**Proteins secreted into conditioned medium by untreated human keratinocytes in culture (rows 1–272 of 1633)**

Conditioned culture medium was collected from untreated human keratinocytes and its proteins were identified and quantified. These cells serve as the non-senescent baseline in a study of how glyoxal, a reactive dicarbonyl that forms advanced glycation end-products and causes oxidative stress, drives keratinocytes into senescence and changes what they secrete.

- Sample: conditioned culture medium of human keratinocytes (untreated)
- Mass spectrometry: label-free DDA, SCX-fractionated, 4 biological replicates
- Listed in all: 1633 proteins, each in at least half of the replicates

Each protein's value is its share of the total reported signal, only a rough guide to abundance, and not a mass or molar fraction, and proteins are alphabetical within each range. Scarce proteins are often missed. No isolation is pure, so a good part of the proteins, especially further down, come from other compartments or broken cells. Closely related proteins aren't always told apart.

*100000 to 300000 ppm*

| gene | name | usual location |
| --- | --- | --- |
| FN1 | Fibronectin | secreted and extracellular space |
| THBS1 | Thrombospondin-1 | secreted and cell surface |

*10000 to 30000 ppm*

| gene | description | usual location |
| --- | --- | --- |
| ACTG1 | Actin, cytoplasmic 2 | cytoplasm and cytoskeleton |
| AGRN | Agrin | secreted and extracellular space |
| ANXA2/ANXA2P2 | Annexin A2 | secreted and extracellular space |
| APP | Amyloid-beta precursor protein | cell membrane and membrane |
| CLSTN1 | Calsyntenin-1 | postsynaptic cell membrane and endoplasmic reticulum |
| IGFBP7 | Insulin-like growth factor-binding protein 7 | secreted |
| LAMA3 | Laminin subunit alpha-3 | secreted and extracellular space |
| LAMB3 | Laminin subunit beta-3 | secreted and extracellular space |
| LAMC2 | Laminin subunit gamma-2 | secreted and extracellular space |
| PLAU | Urokinase-type plasminogen activator | secreted |
| SERPINE1 | Plasminogen activator inhibitor 1 | secreted |
| SPARC | SPARC | secreted and extracellular space |

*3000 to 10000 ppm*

| gene | description | usual location |
| --- | --- | --- |
| ACTN1 | Alpha-actinin-1 | cytoplasm and cytoskeleton |
| ACTN4 | Alpha-actinin-4 | nucleus and cytoplasm |
| ALDOA | Fructose-bisphosphate aldolase A | cytoplasm and myofibril |
| ANXA1 | Annexin A1 | nucleus and cytoplasm |
| AREG | Amphiregulin | membrane |
| CALR | Calreticulin | endoplasmic reticulum and cytoplasm |
| CPA4 | Carboxypeptidase A4 | secreted |
| CTSB | Cathepsin B | lysosome and melanosome |
| DKK3 | Dickkopf-related protein 3 | secreted |
| ENO1 | Alpha-enolase | cytoplasm and cell membrane |
| FLNA | Filamin-A | cytoplasm and cell cortex |
| FLNB | Filamin-B | cytoplasm and cell cortex |
| FST | Follistatin | secreted and nucleus |
| HSP90AA1 | Heat shock protein HSP 90-alpha | nucleus and cytoplasm |
| HSP90B1 | Endoplasmin | endoplasmic reticulum and sarcoplasmic reticulum lumen |
| HSPA5 | Endoplasmic reticulum chaperone BiP | endoplasmic reticulum and melanosome |
| HSPA8 | Heat shock cognate 71 kDa protein | cytoplasm and melanosome |
| HSPG2 | Basement membrane-specific heparan sulfate proteoglycan core protein | secreted and extracellular space |
| LDHA | L-lactate dehydrogenase A chain | cytoplasm |
| LGALS3BP | Galectin-3-binding protein | secreted and extracellular space |
| MMP9 | Matrix metalloproteinase-9 | secreted and extracellular space |
| MSN | Moesin | cell membrane and cytoplasm |
| NUCB1 | Nucleobindin-1 | Golgi and cytoplasm |
| P4HB | Protein disulfide-isomerase | endoplasmic reticulum and melanosome |
| PCSK9 | Proprotein convertase subtilisin/kexin type 9 | cytoplasm and secreted |
| PDIA3 | Protein disulfide-isomerase A3 | endoplasmic reticulum and melanosome |
| PFN1 | Profilin-1 | cytoplasm and cytoskeleton |
| PLEC | Plectin | cytoplasm and cytoskeleton |
| SDC4 | Syndecan-4 | membrane and secreted |
| SERPINB7 | Serpin B7 | cytoplasm |
| SERPINE2 | Glia-derived nexin | secreted and extracellular space |
| TGFBI | Transforming growth factor-beta-induced protein ig-h3 | secreted and extracellular space |
| THBS2 | Thrombospondin-2 |  |
| TIMP1 | Metalloproteinase inhibitor 1 | secreted |
| YWHAE | 14-3-3 protein epsilon | nucleus and cytoplasm |
| YWHAZ | 14-3-3 protein zeta/delta | cytoplasm and melanosome |

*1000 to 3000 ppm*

| gene name | name | usual location |
| --- | --- | --- |
| ACTA1/ACTC1/ACTG2/… | Actin, alpha skeletal muscle | cytoplasm and cytoskeleton |
| AHNAK | Neuroblast differentiation-associated protein AHNAK | nucleus |
| ANXA3 | Annexin A3 |  |
| ANXA5 | Annexin A5 |  |
| APLP2 | Amyloid beta precursor like protein 2 | cell membrane and nucleus |
| B2M | Beta-2-microglobulin | secreted and cell surface |
| CAP1 | Adenylyl cyclase-associated protein 1 | cell membrane |
| CCN2 | CCN family member 2 | secreted and extracellular space |
| CD44 | CD44 antigen | cell membrane and cell projection |
| CFL1 | Cofilin-1 | nucleus and cytoplasm |
| COL12A1 | Collagen alpha-1(XII) chain | secreted and extracellular space |
| CST3 | Cystatin-C | secreted |
| CTSV | Cathepsin L2 | lysosome |
| DSC3 | Desmocollin-3 | cell membrane and cell junction |
| ECM1 | Extracellular matrix protein 1 | secreted and extracellular space |
| EEF1A1/EEF1A1P5 | Elongation factor 1-alpha 1 | cytoplasm and nucleus |
| EEF2 | Elongation factor 2 | cytoplasm and nucleus |
| EFEMP1 | EGF-containing fibulin-like extracellular matrix protein 1 | secreted and extracellular space |
| EZR | Ezrin | apical cell membrane and cell projection |
| FABP5 | Fatty acid-binding protein 5 | cytoplasm and nucleus |
| FSTL1 | Follistatin-related protein 1 | secreted |
| GAPDH | Glyceraldehyde-3-phosphate dehydrogenase | cytoplasm and cytosol |
| GAS6 | Growth arrest-specific protein 6 | secreted |
| GM2A | Ganglioside GM2 activator | lysosome |
| GPC1 | Glypican-1 | cell membrane and endosome |
| GPI | Glucose-6-phosphate isomerase | cytoplasm and secreted |
| GRN | Progranulin | secreted and lysosome |
| GSTP1 | Glutathione S-transferase P | cytoplasm and mitochondrion |
| HSP90AB1 | Heat shock protein HSP 90-beta | cytoplasm and melanosome |
| HSPA1A/HSPA1B | Heat shock 70 kDa protein 1A | cytoplasm and nucleus |
| HSPB1 | Heat shock protein beta-1 | cytoplasm and nucleus |
| IGFBP3 | Insulin-like growth factor-binding protein 3 | secreted and nucleus |
| INHBA | Inhibin beta A chain | secreted |
| JAG1 | Protein jagged-1 | membrane and cell membrane |
| KLK10 | Kallikrein-10 | secreted |
| KLK5 | Kallikrein-5 | secreted |
| LAMA5 | Laminin subunit alpha-5 | secreted and extracellular space |
| LAMB1 | Laminin subunit beta-1 | secreted and extracellular space |
| LAMC1 | Laminin subunit gamma-1 | secreted and extracellular space |
| LDHB | L-lactate dehydrogenase B chain | cytoplasm and mitochondrion |
| LGALS7 | Galectin-7 | cytoplasm and nucleus |
| LMNA | Prelamin-A/C | nucleus and nucleoplasm |
| MET | Hepatocyte growth factor receptor | membrane and secreted |
| MMP1 | Interstitial collagenase | secreted and extracellular space |
| MMP10 | Stromelysin-2 | secreted and extracellular space |
| MMP2 | 72 kDa type IV collagenase | secreted and extracellular space |
| MYH9 | Myosin-9 | cytoplasm and cytoskeleton |
| NCL | Nucleolin | nucleus and nucleolus |
| NME2 | Nucleoside diphosphate kinase B | cytoplasm and cell projection |
| PDIA4 | Protein disulfide-isomerase A4 | endoplasmic reticulum and melanosome |
| PGAM1 | Phosphoglycerate mutase 1 |  |
| PGK1 | Phosphoglycerate kinase 1 | cytoplasm and cytosol |
| PKM | Pyruvate kinase PKM | cytoplasm and nucleus |
| PLS3 | Plastin-3 | cytoplasm |
| PLTP | Phospholipid transfer protein | secreted and nucleus |
| PPIA | Peptidyl-prolyl cis-trans isomerase A | cytoplasm and secreted |
| PPIB | Peptidyl-prolyl cis-trans isomerase B | virion and endoplasmic reticulum |
| PRDX1 | Peroxiredoxin-1 | cytoplasm and melanosome |
| PSAP | Prosaposin | lysosome and secreted |
| PTPRF | Receptor-type tyrosine-protein phosphatase F | membrane |
| PTPRK | Receptor-type tyrosine-protein phosphatase kappa | cell junction and adherens junction |
| PXDN | Peroxidasin homolog | secreted and extracellular space |
| QSOX1 | Sulfhydryl oxidase 1 | Golgi and secreted |
| SERPINB5 | Serpin B5 | secreted and extracellular space |
| SFN | 14-3-3 protein sigma | cytoplasm and nucleus |
| TKT | Transketolase |  |
| TPI1 | Triosephosphate isomerase | cytoplasm |
| TPM1 | Tropomyosin alpha-1 chain | cytoplasm and cytoskeleton |
| TPM3 | Tropomyosin alpha-3 chain | cytoplasm and cytoskeleton |
| VCL | Vinculin | cell membrane and cell junction |

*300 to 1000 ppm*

| gene name | protein | usual location |
| --- | --- | --- |
| A2ML1 | Alpha-2-macroglobulin-like protein 1 | secreted |
| ACLY | ATP-citrate synthase | cytoplasm and cytosol |
| ACTR3 | Actin-related protein 3 | cytoplasm and cytoskeleton |
| ADAMTS1 | A disintegrin and metalloproteinase with thrombospondin motifs 1 | secreted and extracellular space |
| AHCY | Adenosylhomocysteinase | cytoplasm and melanosome |
| ANXA4 | Annexin A4 | zymogen granule membrane |
| ANXA8 | Annexin A8 |  |
| APOE | Apolipoprotein E | secreted and extracellular space |
| ARHGDIA | Rho GDP-dissociation inhibitor 1 | cytoplasm |
| ARPC2 | Actin-related protein 2/3 complex subunit 2 | cytoplasm and cytoskeleton |
| ATRN | Attractin | cell membrane and secreted |
| BCAM | Basal cell adhesion molecule | cell membrane |
| BMP1 | Bone morphogenetic protein 1 | Golgi and secreted |
| C3 | Complement C3 | secreted and cell surface |
| CALD1 | Caldesmon | cytoplasm and cytoskeleton |
| CALU | Calumenin | endoplasmic reticulum and Golgi |
| CAPZB | F-actin-capping protein subunit beta | cytoplasm and cytoskeleton |
| CCN1 | CCN family member 1 | secreted |
| CCT8 | T-complex protein 1 subunit theta | cytoplasm and cytoskeleton |
| CD109 | CD109 antigen | cell membrane |
| CDH1 | Cadherin-1 | cell junction and adherens junction |
| CDH3 | Cadherin-3 | cell membrane |
| CLTC | Clathrin heavy chain 1 | cytoplasmic vesicle membrane and membrane |
| CLU | Clusterin | secreted and cytoplasm |
| COL17A1 | Collagen alpha-1(XVII) chain | cell junction and hemidesmosome |
| COL7A1 | Collagen alpha-1(VII) chain | secreted and extracellular space |
| COTL1 | Coactosin-like protein | cytoplasm and cytoskeleton |
| CRIM1 | Cysteine-rich motor neuron 1 protein | secreted and cell membrane |
| CTSC | Dipeptidyl peptidase 1 | lysosome |
| CTSD | Cathepsin D | lysosome and melanosome |
| DAG1 | Dystroglycan 1 | secreted and extracellular space |
| DDR1 | Epithelial discoidin domain-containing receptor 1 | cell membrane and secreted |
| DKK1 | Dickkopf-related protein 1 | secreted |
| DSP | Desmoplakin | cell junction and desmosome |
| EEF1G | Elongation factor 1-gamma |  |
| EFNB1 | Ephrin-B1 | cell membrane and membrane raft |
| EIF4A1 | Eukaryotic initiation factor 4A-I | cytoplasm and perinuclear region |
| EIF5A/EIF5AL1 | Eukaryotic translation initiation factor 5A-1 | cytoplasm and nucleus |
| FASN | Fatty acid synthase | cytoplasm and melanosome |
| FDPS | Farnesyl pyrophosphate synthase | cytoplasm |
| FGFBP1 | Fibroblast growth factor-binding protein 1 | secreted and extracellular space |
| FKBP1A | Peptidyl-prolyl cis-trans isomerase FKBP1A | cytoplasm and cytosol |
| FLRT2 | Leucine-rich repeat transmembrane protein FLRT2 | cell membrane and endoplasmic reticulum |
| FSCN1 | Fascin | cytoplasm and cytosol |
| FSTL3 | Follistatin-related protein 3 | secreted and nucleus |
| GALNT2 | Polypeptide N-acetylgalactosaminyltransferase 2 | Golgi and secreted |
| GANAB | Neutral alpha-glucosidase AB | endoplasmic reticulum and Golgi |
| GDI2 | Rab GDP dissociation inhibitor beta | cytoplasm and membrane |
| GGH | Gamma-glutamyl hydrolase | secreted and extracellular space |
| GLO1 | Lactoylglutathione lyase |  |
| GOT2 | Aspartate aminotransferase, mitochondrial | mitochondrion and cell membrane |
| GSN | Gelsolin | cytoplasm and cytoskeleton |
| GSTO1 | Glutathione S-transferase omega-1 | cytoplasm and cytosol |
| H2BC13/H2BC14/H2BC15/… | Histone H2B type 1-L | nucleus and chromosome |
| H4C1 | Histone H4 | nucleus and chromosome |
| HDGF | Hepatoma-derived growth factor | nucleus and cytoplasm |
| HEPHL1 | Ferroxidase HEPHL1 | membrane |
| HEXB | Beta-hexosaminidase subunit beta | lysosome and cytoplasmic vesicle |
| HLA-A | HLA class I histocompatibility antigen, A alpha chain | cell membrane and endoplasmic reticulum |
| HLA-C | HLA class I histocompatibility antigen, C alpha chain | cell membrane and endoplasmic reticulum |
| HNRNPA1/HNRNPA1L2 | Heterogeneous nuclear ribonucleoprotein A1 | nucleus and cytoplasm |
| HNRNPA2B1 | Heterogeneous nuclear ribonucleoproteins A2/B1 | nucleus and nucleoplasm |
| HSPA4 | Heat shock 70 kDa protein 4 | cytoplasm |
| HSPD1 | 60 kDa heat shock protein, mitochondrial | mitochondrion |
| HSPE1 | 10 kDa heat shock protein, mitochondrial | mitochondrion |
| HTRA1 | Serine protease HTRA1 | cell membrane and secreted |
| HYOU1 | Hypoxia up-regulated protein 1 | endoplasmic reticulum |
| IQGAP1 | Ras GTPase-activating-like protein IQGAP1 | cell membrane and nucleus |
| ITGA6 | Integrin alpha-6 | cell membrane |
| ITGB4 | Integrin beta-4 | cell membrane and cell junction |
| KRT14 | Keratin, type I cytoskeletal 14 | cytoplasm and nucleus |
| KRT16 | Keratin, type I cytoskeletal 16 |  |
| KRT5 | Keratin, type II cytoskeletal 5 | cytoplasm |
| KRT6B | Keratin, type II cytoskeletal 6B |  |
| L1CAM | Neural cell adhesion molecule L1 | cell membrane and cell projection |
| LAMA1 | Laminin subunit alpha-1 | secreted and extracellular space |
| LDLR | Low-density lipoprotein receptor | cell membrane and membrane |
| LFNG | Beta-1,3-N-acetylglucosaminyltransferase lunatic fringe | Golgi |
| LIPG | Endothelial lipase | secreted |
| LSR | Lipolysis-stimulated lipoprotein receptor | cell membrane and cell junction |
| LTA4H | Leukotriene A-4 hydrolase | cytoplasm |
| MAP4 | Microtubule-associated protein 4 | cytoplasm and cytoskeleton |
| MDH1 | Malate dehydrogenase, cytoplasmic | cytoplasm and cytosol |
| MDH2 | Malate dehydrogenase, mitochondrial | mitochondrion |
| NPC2 | NPC intracellular cholesterol transporter 2 | secreted and endoplasmic reticulum |
| NPEPPS | Puromycin-sensitive aminopeptidase | cytoplasm and cytosol |
| NPM1 | Nucleophosmin | nucleus and nucleolus |
| NRG1 | Pro-neuregulin-1, membrane-bound isoform | cell membrane and secreted |
| PA2G4 | Proliferation-associated protein 2G4 | cytoplasm and nucleus |
| PARK7 | Parkinson disease protein 7 | cell membrane and cytoplasm |
| PDIA6 | Protein disulfide-isomerase A6 | endoplasmic reticulum and cell membrane |
| PDLIM1 | PDZ and LIM domain protein 1 | cytoplasm and cytoskeleton |
| PEBP1 | Phosphatidylethanolamine-binding protein 1 | cytoplasm |
| PGD | 6-phosphogluconate dehydrogenase, decarboxylating | cytoplasm |
| PLOD1 | Procollagen-lysine,2-oxoglutarate 5-dioxygenase 1 | rough endoplasmic reticulum membrane |
| PNP | Purine nucleoside phosphorylase | cytoplasm |
| PRDX2 | Peroxiredoxin-2 | cytoplasm |
| PRKCSH | Glucosidase 2 subunit beta | endoplasmic reticulum |
| PRSS23 | Serine protease 23 | secreted |
| PSAT1 | Phosphoserine aminotransferase |  |
| PSMA1 | Proteasome subunit alpha type-1 | cytoplasm and nucleus |
| PSMA3 | Proteasome subunit alpha type-3 | cytoplasm and nucleus |
| PSMA4 | Proteasome subunit alpha type-4 | cytoplasm and nucleus |
| PSMA6 | Proteasome subunit alpha type-6 | cytoplasm and nucleus |
| PSMA7 | Proteasome subunit alpha type-7 | cytoplasm and nucleus |
| PSMB1 | Proteasome subunit beta type-1 | cytoplasm and nucleus |
| PTK7 | Inactive tyrosine-protein kinase 7 | membrane and cell junction |
| PYGL | Glycogen phosphorylase, liver form | cytoplasm and cytosol |
| RNH1 | Ribonuclease inhibitor | cytoplasm and nucleus |
| RPL10A | Large ribosomal subunit protein uL1 | cytoplasm |
| S100A11 | Protein S100-A11 | cytoplasm and nucleus |
| S100A6 | Protein S100-A6 | nucleus and cytoplasm |
| S100A9 | Protein S100-A9 | secreted and cytoplasm |
| SDF4 | 45 kDa calcium-binding protein | Golgi and cytoplasm |
| SEMA7A | Semaphorin-7A | cell membrane |
| SERPINB2 | Plasminogen activator inhibitor 2 | cytoplasm and secreted |
| SET | Protein SET | cytoplasm and cytosol |
| SLPI | Antileukoproteinase | secreted |
| SPINT1 | Kunitz-type protease inhibitor 1 | secreted and cytoplasm |
| SPTAN1 | Spectrin alpha chain, non-erythrocytic 1 | cytoplasm and cytoskeleton |
| SPTBN1 | Spectrin beta chain, non-erythrocytic 1 | cytoplasm and cytoskeleton |
| STIP1 | Stress-induced-phosphoprotein 1 | cytoplasm and nucleus |
| TAGLN | Transgelin | cytoplasm |
| TAGLN2 | Transgelin-2 |  |
| TALDO1 | Transaldolase | nucleus and cytoplasm |
| TARS1 | Threonine--tRNA ligase 1, cytoplasmic | cytoplasm |
| TGFB2 | Transforming growth factor beta-2 proprotein | secreted and extracellular space |
| TINAGL1 | Tubulointerstitial nephritis antigen-like | secreted |
| TPM4 | Tropomyosin alpha-4 chain | cytoplasm and cytoskeleton |
| TPT1 | Translationally-controlled tumor protein | cytoplasm |
| TUBA1B | Tubulin alpha-1B chain | cytoplasm and cytoskeleton |
| TUBB4B | Tubulin beta-4B chain | cytoplasm and cytoskeleton |
| TXN | Thioredoxin | nucleus and cytoplasm |
| TXNDC17 | Thioredoxin domain-containing protein 17 | cytoplasm |
| TXNDC5 | Thioredoxin domain-containing protein 5 | endoplasmic reticulum |
| UBA1 | Ubiquitin-like modifier-activating enzyme 1 | cytoplasm and mitochondrion |
| UGP2 | UTP--glucose-1-phosphate uridylyltransferase | cytoplasm |
| ULBP2 | UL16-binding protein 2 | cell membrane and endoplasmic reticulum |
| VCP | Transitional endoplasmic reticulum ATPase | cytoplasm and cytosol |
| VIM | Vimentin | cytoplasm and cytoskeleton |
| WDR1 | WD repeat-containing protein 1 | cytoplasm and cytoskeleton |
| YWHAB | 14-3-3 protein beta/alpha | cytoplasm and melanosome |
| YWHAG | 14-3-3 protein gamma | cytoplasm and cytosol |
| YWHAQ | 14-3-3 protein theta | cytoplasm |

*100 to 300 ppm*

| gene | name | usual location |
| --- | --- | --- |
| CLIC1 | Chloride intracellular channel protein 1 | nucleus and cytoplasm |
| CTSZ | Cathepsin Z | lysosome |
| KPNB1 | Importin subunit beta-1 | cytoplasm and nucleus |
| LIMA1 | LIM domain and actin-binding protein 1 | cytoplasm and cell junction |
| MFAP5 | Microfibrillar-associated protein 5 | secreted and extracellular space |
| MYL12A/MYL12B | Myosin regulatory light chain 12A |  |
| NUCB2 | Nucleobindin-2 | Golgi and membrane |
| PSMB5 | Proteasome subunit beta type-5 | cytoplasm and nucleus |

Extracellular matrix and basement membrane proteins lead the list: fibronectin, thrombospondin-1, and the three chains of laminin-332 (LAMA3, LAMB3, LAMC2) that keratinocytes deposit beneath themselves. Components of pericellular proteolysis, including urokinase (PLAU), its inhibitor PAI-1 (SERPINE1), MMP9 and TIMP1, are also prominent. Cytosolic proteins such as actin, alpha-enolase and HSPA8 are present too, so the medium carries some material from damaged or lysed cells alongside truly secreted proteins. Values are each protein's share of the total protein signal in the medium, not absolute amounts.